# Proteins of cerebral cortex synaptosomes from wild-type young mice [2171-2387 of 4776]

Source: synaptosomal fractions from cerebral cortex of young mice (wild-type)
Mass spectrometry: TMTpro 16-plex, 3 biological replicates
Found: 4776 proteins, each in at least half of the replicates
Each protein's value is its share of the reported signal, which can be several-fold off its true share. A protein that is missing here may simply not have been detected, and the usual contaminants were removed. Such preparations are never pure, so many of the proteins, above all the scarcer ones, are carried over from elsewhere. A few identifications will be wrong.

| rank | gene | name | abundance (ppm) | usual location |
| --- | --- | --- | --- | --- |
| 2171 | Itpa | Inosine triphosphate pyrophosphatase | 76 | cytoplasm |
| 2172 | Skp1 | S-phase kinase-associated protein 1 | 76 |  |
| 2173 | Cnnm2 | Metal transporter CNNM2 | 76 | cell membrane |
| 2174 | Trim32 | E3 ubiquitin-protein ligase TRIM32 | 76 | cytoplasm |
| 2175 | Dock10 | Dedicator of cytokinesis protein 10 | 76 | nucleus and cytoplasm |
| 2176 | Slc7a5 | Large neutral amino acids transporter small subunit 1 | 76 | apical cell membrane and cell membrane |
| 2177 | Dpp9 | Dipeptidyl peptidase 9 | 76 | cytoplasm and cytosol |
| 2178 | Tspan7 | Tetraspanin-7 | 75 | membrane |
| 2179 | Ptgfrn | Prostaglandin F2 receptor negative regulator | 75 | endoplasmic reticulum and Golgi |
| 2180 | Dpy19l1 | Protein C-mannosyl-transferase DPY19L1 | 75 | endoplasmic reticulum |
| 2181 | Eml1 | Echinoderm microtubule-associated protein-like 1 | 75 | cytoplasm and perinuclear region |
| 2182 | Inpp1 | Inositol polyphosphate 1-phosphatase | 75 |  |
| 2183 | Yars2 | Tyrosine--tRNA ligase, mitochondrial | 75 | mitochondrion |
| 2184 | Fsd1l | FSD1-like protein | 75 |  |
| 2185 | Lpgat1 | Acyl-CoA:lysophosphatidylglycerol acyltransferase 1 | 75 | endoplasmic reticulum |
| 2186 | Mars2 | Methionine--tRNA ligase, mitochondrial | 75 | mitochondrion |
| 2187 | Dnajc10 | DnaJ homolog subfamily C member 10 | 74 | endoplasmic reticulum |
| 2188 | Efhd2 | EF-hand domain-containing protein D2 | 74 | membrane raft |
| 2189 | Prpsap1/Prpsap2 | Phosphoribosyl pyrophosphate synthase-associated protein 1 | 74 |  |
| 2190 | Setd7 | Histone-lysine N-methyltransferase SETD7 | 74 | nucleus and chromosome |
| 2191 | Wars2 | Tryptophan--tRNA ligase, mitochondrial | 74 | mitochondrion |
| 2192 | Cd9 | CD9 antigen | 74 | cell membrane and membrane |
| 2193 | Ehd4/Ehd3 | EH domain-containing protein 4 | 74 | early endosome membrane and recycling endosome membrane |
| 2194 | Trappc5 | Trafficking protein particle complex subunit 5 | 74 | Golgi and endoplasmic reticulum |
| 2195 | Slc2a1 | Solute carrier family 2, facilitated glucose transporter member 1 | 74 | cell membrane and photoreceptor inner segment |
| 2196 | Lrrc47 | Leucine-rich repeat-containing protein 47 | 74 |  |
| 2197 | Wipf3 | WAS/WASL-interacting protein family member 3 | 74 | cytoplasm |
| 2198 | Mboat7 | Membrane-bound acylglycerophosphatidylinositol O-acyltransferase MBOAT7 | 74 | endoplasmic reticulum |
| 2199 | Csnk1e | Casein kinase I isoform epsilon | 74 | cytoplasm and nucleus |
| 2200 | Rpl17 | Large ribosomal subunit protein uL22 | 74 | cytoplasm |
| 2201 | Pcyox1l | Prenylcysteine oxidase 1-like | 74 | secreted |
| 2202 | Chmp7 | Charged multivesicular body protein 7 | 73 | cytoplasm and nucleus |
| 2203 | Sh2d5 | SH2 domain-containing protein 5 | 73 | postsynaptic density |
| 2204 | Diaph2 | Protein diaphanous homolog 2 | 73 |  |
| 2205 | Arfgap3 | ADP-ribosylation factor GTPase-activating protein 3 | 73 | cytoplasm and Golgi |
| 2206 | Tbcb | Tubulin-folding cofactor B | 73 | cytoplasm and cytoskeleton |
| 2207 | Dag1 | Dystroglycan 1 | 73 | secreted and extracellular space |
| 2208 | Ppp1r12b | Protein phosphatase 1 regulatory subunit 12B | 73 | cytoplasm and cytoskeleton |
| 2209 | Grhpr | Glyoxylate reductase/hydroxypyruvate reductase | 73 |  |
| 2210 | Arrb1 | Beta-arrestin-1 | 73 | cytoplasm and nucleus |
| 2211 | Kcnd3 | A-type voltage-gated potassium channel KCND3 | 73 | cell membrane and sarcolemma |
| 2212 | Stum | Protein stum homolog | 73 | membrane |
| 2213 | Ubqln1/Ubqln2 | Ubiquilin-1 | 73 | nucleus and cytoplasm |
| 2214 | Ubxn4 | UBX domain-containing protein 4 | 73 | endoplasmic reticulum and nucleus |
| 2215 | Sec11c | Signal peptidase complex catalytic subunit SEC11C | 73 | endoplasmic reticulum |
| 2216 | Cyp51a1 | Lanosterol 14-alpha demethylase | 73 | endoplasmic reticulum and microsome membrane |
| 2217 | Plekha6 | Pleckstrin homology domain-containing family A member 6 | 73 |  |
| 2218 | Nt5m | 5'(3')-deoxyribonucleotidase, mitochondrial | 72 | mitochondrion |
| 2219 | Fmr1 | Fragile X messenger ribonucleoprotein 1 | 72 | cytoplasm and cytoplasmic ribonucleoprotein granule |
| 2220 | Iqgap2 | Ras GTPase-activating-like protein IQGAP2 | 72 |  |
| 2221 | S1pr1 | Sphingosine 1-phosphate receptor 1 | 72 | cell membrane and endosome |
| 2222 | Ddx19a | ATP-dependent RNA helicase DDX19A | 72 | cytoplasm and nucleus |
| 2223 | Akt3 | RAC-gamma serine/threonine-protein kinase | 72 | nucleus and cytoplasm |
| 2224 | Jakmip1 | Janus kinase and microtubule-interacting protein 1 | 72 | cytoplasm and cytoskeleton |
| 2225 | Ophn1 | Oligophrenin-1 | 72 | postsynapse and presynapse |
| 2226 | Gpx1 | Glutathione peroxidase 1 | 72 | cytoplasm and mitochondrion |
| 2227 | Tsc2 | Tuberin | 72 | lysosome and cytoplasm |
| 2228 | Tiprl | TIP41-like protein | 72 | cytoplasm |
| 2229 | Iglon5 | IgLON family member 5 | 72 | secreted |
| 2230 | Stim2 | Stromal interaction molecule 2 | 72 | endoplasmic reticulum |
| 2231 | Asl | Argininosuccinate lyase | 71 |  |
| 2232 | Tiam1 | Rho guanine nucleotide exchange factor TIAM1 | 71 | cell junction and cell membrane |
| 2233 | Cacybp | Calcyclin-binding protein | 71 | nucleus and cytoplasm |
| 2234 | Ptp4a2/Ptp4a1 | Protein tyrosine phosphatase type IVA 2 | 71 | cell membrane and early endosome |
| 2235 | Psmd14 | 26S proteasome non-ATPase regulatory subunit 14 | 71 |  |
| 2236 | Mtfp1 | Mitochondrial fission process protein 1 | 71 | mitochondrion |
| 2237 | Ube3b | Ubiquitin-protein ligase E3B | 71 | postsynaptic density |
| 2238 | Ugt8 | 2-hydroxyacylsphingosine 1-beta-galactosyltransferase | 71 | membrane and endoplasmic reticulum |
| 2239 | Pfas | Phosphoribosylformylglycinamidine synthase | 71 | cytoplasm |
| 2240 | Pofut2 | GDP-fucose protein O-fucosyltransferase 2 | 71 | endoplasmic reticulum and Golgi |
| 2241 | Mgst3 | Glutathione S-transferase 3, mitochondrial | 71 | mitochondrion |
| 2242 | Mast3 | Microtubule-associated serine/threonine-protein kinase 3 | 71 | cytoplasm |
| 2243 | Pacsin2 | Protein kinase C and casein kinase substrate in neurons protein 2 | 71 | cytoplasm and cytoskeleton |
| 2244 | Osbpl10/Osbpl11 | Oxysterol-binding protein-related protein 10 | 71 | cytoplasm and cytoskeleton |
| 2245 | Dctn3 | Dynactin subunit 3 | 70 | cytoplasm and cytoskeleton |
| 2246 | Nell2 | Protein kinase C-binding protein NELL2 | 70 | secreted |
| 2247 | Inpp5j | Phosphatidylinositol 4,5-bisphosphate 5-phosphatase A | 70 | cytoplasm |
| 2248 | Lamp2 | Lysosome-associated membrane glycoprotein 2 | 70 | lysosome and endosome membrane |
| 2249 | Birc6 | Dual E2 ubiquitin-conjugating enzyme/E3 ubiquitin-protein ligase BIRC6 | 70 | Golgi and endosome |
| 2250 | Rufy1 | RUN and FYVE domain-containing protein 1 | 70 | early endosome membrane |
| 2251 | Ddt | D-dopachrome decarboxylase | 70 | cytoplasm |
| 2252 | Dtd1 | D-aminoacyl-tRNA deacylase 1 | 70 | nucleus and cytoplasm |
| 2253 | Tkfc | Triokinase/FMN cyclase | 70 |  |
| 2254 | Abcf1 | ATP-binding cassette sub-family F member 1 | 70 | cytoplasm and nucleus |
| 2255 | Tmem41b | Transmembrane protein 41B | 69 | endoplasmic reticulum and endomembrane system |
| 2256 | Mrpl48 | Large ribosomal subunit protein mL48 | 69 | mitochondrion |
| 2257 | Rbsn | Rabenosyn-5 | 69 | cell membrane and early endosome membrane |
| 2258 | Hecw2 | E3 ubiquitin-protein ligase HECW2 | 69 | cytoplasm and cytoskeleton |
| 2259 | Cacng3 | Voltage-dependent calcium channel gamma-3 subunit | 69 | membrane |
| 2260 | Rragb | Ras-related GTP-binding protein B | 69 | cytoplasm and lysosome |
| 2261 | Aplp2 | Amyloid beta precursor like protein 2 | 69 | cell membrane and nucleus |
| 2262 | Washc2 | WASH complex subunit 2 | 69 | early endosome membrane and cell membrane |
| 2263 | Ubash3b | Ubiquitin-associated and SH3 domain-containing protein B | 69 | cytoplasm and nucleus |
| 2264 | Grm8 | Metabotropic glutamate receptor 8 | 69 | cell membrane |
| 2265 | Ap3s2 | AP-3 complex subunit sigma-2 | 69 | Golgi and cytoplasmic vesicle membrane |
| 2266 | Wipi2 | WD repeat domain phosphoinositide-interacting protein 2 | 69 | preautophagosomal structure membrane |
| 2267 | Mif | Macrophage migration inhibitory factor | 69 | secreted and cytoplasm |
| 2268 | Glb1 | Beta-galactosidase | 69 | lysosome |
| 2269 | Mrpl10 | Large ribosomal subunit protein uL10m | 69 | mitochondrion |
| 2270 | Necap2 | Adaptin ear-binding coat-associated protein 2 | 69 | cytoplasmic vesicle and clathrin-coated vesicle membrane |
| 2271 | Dgkq | Diacylglycerol kinase theta | 69 | cytoplasm and cytosol |
| 2272 | Myl6 | Myosin light polypeptide 6 | 69 |  |
| 2273 | Sardh | Sarcosine dehydrogenase, mitochondrial | 69 | mitochondrion |
| 2274 | Mien1 | Migration and invasion enhancer 1 | 68 | cytoplasm and cytosol |
| 2275 | Golph3 | Golgi phosphoprotein 3 | 68 | Golgi and mitochondrion |
| 2276 | Rabgap1l | Rab GTPase-activating protein 1-like | 68 | early endosome and Golgi |
| 2277 | Wdr24 | GATOR2 complex protein WDR24 | 68 | lysosome |
| 2278 | Stk39 | STE20/SPS1-related proline-alanine-rich protein kinase | 68 | cytoplasm and nucleus |
| 2279 | Dhx30 | ATP-dependent RNA helicase DHX30 | 68 | cytoplasm and mitochondrion |
| 2280 | Dtna | Dystrobrevin alpha | 68 | cytoplasm and synapse |
| 2281 | Uchl5 | Ubiquitin carboxyl-terminal hydrolase isozyme L5 | 68 | cytoplasm and nucleus |
| 2282 | Slc26a6 | Solute carrier family 26 member 6 | 68 | cell membrane and apical cell membrane |
| 2283 | Plgrkt | Plasminogen receptor (KT) | 68 | cell membrane |
| 2284 | Lzts3 | Leucine zipper putative tumor suppressor 3 | 68 | synapse and postsynaptic density |
| 2285 | Arih1 | E3 ubiquitin-protein ligase ARIH1 | 68 | cytoplasm and nucleus |
| 2286 | Afg1l | AFG1-like ATPase | 68 | mitochondrion |
| 2287 | Hnrnpa3 | Heterogeneous nuclear ribonucleoprotein A3 | 68 | nucleus |
| 2288 | Sult4a1 | Sulfotransferase 4A1 | 68 | cytoplasm |
| 2289 | Mapk10 | Mitogen-activated protein kinase 10 | 68 | cytoplasm and membrane |
| 2290 | Hnrnpll | Heterogeneous nuclear ribonucleoprotein L-like | 68 |  |
| 2291 | Rgs20 | Regulator of G-protein signaling 20 | 67 | membrane and nucleus |
| 2292 | Sh3pxd2a | SH3 and PX domain-containing protein 2A | 67 | cytoplasm and cell projection |
| 2293 | Gipc1 | PDZ domain-containing protein GIPC1 | 67 | cytoplasm and membrane |
| 2294 | Wnk1 | Serine/threonine-protein kinase WNK1 | 67 | cytoplasm and nucleus |
| 2295 | Rab11fip2 | Rab11 family-interacting protein 2 | 67 | cell membrane and recycling endosome membrane |
| 2296 | Ccdc127 | Coiled-coil domain-containing protein 127 | 67 |  |
| 2297 | Slc4a3/Slc4a2 | Anion exchange protein 3 | 67 | cell membrane |
| 2298 | Nacad | NAC-alpha domain-containing protein 1 | 67 | cytoplasm and nucleus |
| 2299 | Ap1s1 | AP-1 complex subunit sigma-1A | 67 | Golgi and cytoplasmic vesicle membrane |
| 2300 | Sgsm1 | Small G protein signaling modulator 1 | 67 | Golgi and cytoplasm |
| 2301 | Cmtm5 | CKLF-like MARVEL transmembrane domain-containing protein 5 | 67 | membrane |
| 2302 | Cpne3/Cpne5/Cpne7/… | Copine-3 | 67 | nucleus and cytoplasm |
| 2303 | Nptx2 | Neuronal pentraxin-2 | 67 | secreted |
| 2304 | Prpsap2 | Phosphoribosyl pyrophosphate synthase-associated protein 2 | 67 |  |
| 2305 | Ero1a | ERO1-like protein alpha | 67 | endoplasmic reticulum and Golgi |
| 2306 | Snx16 | Sorting nexin-16 | 66 | early endosome membrane and late endosome membrane |
| 2307 | Pex5 | Peroxisomal targeting signal 1 receptor | 66 | cytoplasm and cytosol |
| 2308 | Lmtk2 | Serine/threonine-protein kinase LMTK2 | 66 | membrane |
| 2309 | Bckdhb | 2-oxoisovalerate dehydrogenase subunit beta, mitochondrial | 66 | mitochondrion |
| 2310 | Kirrel3 | Kin of IRRE-like protein 3 | 66 | cell membrane and cell projection |
| 2311 | Limch1 | LIM and calponin homology domains-containing protein 1 | 66 | cytoplasm and cytoskeleton |
| 2312 | Rdh13 | Retinol dehydrogenase 13 | 66 | mitochondrion |
| 2313 | Tardbp | TAR DNA-binding protein 43 | 66 | nucleus and cytoplasm |
| 2314 | Nae1 | NEDD8-activating enzyme E1 regulatory subunit | 66 | cell membrane |
| 2315 | Vps8 | Vacuolar protein sorting-associated protein 8 homolog | 66 |  |
| 2316 | Slc7a8 | Large neutral amino acids transporter small subunit 2 | 66 | cell membrane and basolateral cell membrane |
| 2317 | Srp54 | Signal recognition particle subunit SRP54 | 66 | nucleus and cytoplasm |
| 2318 | Rps16 | Small ribosomal subunit protein uS9 | 66 | cytoplasm and nucleus |
| 2319 | Tbc1d24 | TBC1 domain family member 24 | 66 | cell membrane and cytoplasm |
| 2320 | Prex2 | Phosphatidylinositol 3,4,5-trisphosphate-dependent Rac exchanger 2 protein | 66 |  |
| 2321 | Isyna1 | Inositol-3-phosphate synthase 1 | 66 | cytoplasm |
| 2322 | Vps39 | Vam6/Vps39-like protein | 66 | cytoplasm and lysosome |
| 2323 | Oxsr1 | Serine/threonine-protein kinase OSR1 | 66 | cytoplasm |
| 2324 | Cdk16 | Cyclin-dependent kinase 16 | 66 | cytoplasm and cytoplasmic vesicle |
| 2325 | Golt1b | Vesicle transport protein GOT1B | 66 | Golgi |
| 2326 | Jcad | Junctional cadherin 5-associated protein | 66 | cell junction and adherens junction |
| 2327 | Mast1/Mast3 | Microtubule-associated serine/threonine-protein kinase 1 | 66 | cell membrane and cytoplasm |
| 2328 | Slc8a3 | Sodium/calcium exchanger 3 | 65 | cell membrane and perikaryon |
| 2329 | Esyt2 | Extended synaptotagmin-2 | 65 | cell membrane and endoplasmic reticulum |
| 2330 | Csmd1 | CUB and sushi domain-containing protein 1 | 65 | membrane |
| 2331 | Jph1 | Junctophilin-1 | 65 | cell membrane and endoplasmic reticulum |
| 2332 | Rnf214/Tpm3/Tpm1 | RING finger protein 214 | 65 |  |
| 2333 | M6pr | Cation-dependent mannose-6-phosphate receptor | 65 | lysosome |
| 2334 | Cyth3 | Cytohesin-3 | 65 | cytoplasm and cytosol |
| 2335 | Amer2 | APC membrane recruitment protein 2 | 65 | cell membrane |
| 2336 | Vta1 | Vacuolar protein sorting-associated protein VTA1 homolog | 65 | cytoplasm and endosome membrane |
| 2337 | Dsp | Desmoplakin | 65 | cell junction and desmosome |
| 2338 | Blvra | Biliverdin reductase A | 65 | cytoplasm and cytosol |
| 2339 | Galnt2 | Polypeptide N-acetylgalactosaminyltransferase 2 | 65 | Golgi and secreted |
| 2340 | Ephb3 | Ephrin type-B receptor 3 | 65 | cell membrane and cell projection |
| 2341 | Atrn | Attractin | 65 | cell membrane |
| 2342 | Dgkg | Diacylglycerol kinase gamma | 65 | membrane and cytoplasm |
| 2343 | Tbcc | Tubulin-specific chaperone C | 65 | cytoplasm |
| 2344 | Rangap1 | Ran GTPase-activating protein 1 | 65 | cytoplasm and nucleus |
| 2345 | Mlf2 | Myeloid leukemia factor 2 | 65 | cytoplasm and nucleus |
| 2346 | Gltp | Glycolipid transfer protein | 65 | cytoplasm |
| 2347 | Syt13 | Synaptotagmin-13 | 65 | cytoplasmic vesicle membrane |
| 2348 | Cracd | Capping protein-inhibiting regulator of actin dynamics | 65 | cytoplasm and cytosol |
| 2349 | Stard3nl | STARD3 N-terminal-like protein | 64 | late endosome membrane |
| 2350 | Spart | Spartin | 64 | cytoplasm and midbody |
| 2351 | Golga4 | Golgin subfamily A member 4 | 64 | cytoplasm and Golgi |
| 2352 | Cops6 | COP9 signalosome complex subunit 6 | 64 | cytoplasm and nucleus |
| 2353 | Rpl27 | Large ribosomal subunit protein eL27 | 64 | cytoplasm and cytosol |
| 2354 | Cmtm4 | CKLF-like MARVEL transmembrane domain-containing protein 4 | 64 | membrane |
| 2355 | Eml2 | Echinoderm microtubule-associated protein-like 2 | 64 | cytoplasm and cytoskeleton |
| 2356 | Agfg2 | Arf-GAP domain and FG repeat-containing protein 2 | 64 |  |
| 2357 | Serpinb6 | Serpin B6 | 64 | cytoplasm |
| 2358 | Mrpl46 | Large ribosomal subunit protein mL46 | 64 | mitochondrion |
| 2359 | Itgb1 | Integrin beta-1 | 64 | cell membrane and cell projection |
| 2360 | Ksr1 | Kinase suppressor of Ras 1 | 64 | cytoplasm and membrane |
| 2361 | Jakmip3 | Janus kinase and microtubule-interacting protein 3 | 64 | Golgi |
| 2362 | Fam3c | Protein FAM3C | 64 | secreted and cytoplasmic vesicle |
| 2363 | Mrpl11 | Large ribosomal subunit protein uL11m | 64 | mitochondrion |
| 2364 | Pbxip1 | Pre-B-cell leukemia transcription factor-interacting protein 1 | 64 | cytoplasm and cytoskeleton |
| 2365 | Hdhd3 | Haloacid dehalogenase-like hydrolase domain-containing protein 3 | 64 |  |
| 2366 | Ryr3 | Ryanodine receptor 3 | 64 | sarcoplasmic reticulum membrane |
| 2367 | Ddx39b | Spliceosome RNA helicase Ddx39b | 63 | nucleus and cytoplasm |
| 2368 | Prkcd | Protein kinase C delta type | 63 | cytoplasm and perinuclear region |
| 2369 | Atp6ap1 | V-type proton ATPase subunit S1 | 63 | endoplasmic reticulum and cytoplasmic vesicle |
| 2370 | Gmds | GDP-mannose 4,6 dehydratase | 63 |  |
| 2371 | Cyria | CYFIP-related Rac1 interactor A | 63 | membrane |
| 2372 | Araf | Serine/threonine-protein kinase A-Raf | 63 |  |
| 2373 | Celf4 | CUGBP Elav-like family member 4 | 63 | nucleus and cytoplasm |
| 2374 | Ube2d3 | Ubiquitin-conjugating enzyme E2 D3 | 63 | cell membrane and endosome membrane |
| 2375 | Mpi | Mannose-6-phosphate isomerase | 63 | cytoplasm |
| 2376 | Rab8a | Ras-related protein Rab-8A | 63 | cell membrane and Golgi |
| 2377 | Usp47 | Ubiquitin carboxyl-terminal hydrolase 47 | 63 | cytoplasm |
| 2378 | Smdt1 | Essential MCU regulator, mitochondrial | 63 | mitochondrion |
| 2379 | Akap1 | A-kinase anchor protein 1, mitochondrial | 63 | mitochondrion and endoplasmic reticulum |
| 2380 | Vti1a | Vesicle transport through interaction with t-SNAREs homolog 1A | 63 | Golgi |
| 2381 | Ythdf2/Ythdf1/Ythdf3 | YTH domain-containing family protein 2 | 63 | cytoplasm and cytosol |
| 2382 | Ecpas | Proteasome adapter and scaffold protein ECM29 | 63 | endoplasmic reticulum and endosome |
| 2383 | Nrdc | Nardilysin | 62 | mitochondrion and cell projection |
| 2384 | Adcy8 | Adenylate cyclase type 8 | 62 | cell membrane and basolateral cell membrane |
| 2385 | Sec14l2 | SEC14-like protein 2 | 62 | cytoplasm and nucleus |
| 2386 | Armt1 | Damage-control phosphatase ARMT1 | 62 |  |
| 2387 | Lin7a | Protein lin-7 homolog A | 62 | cell membrane and basolateral cell membrane |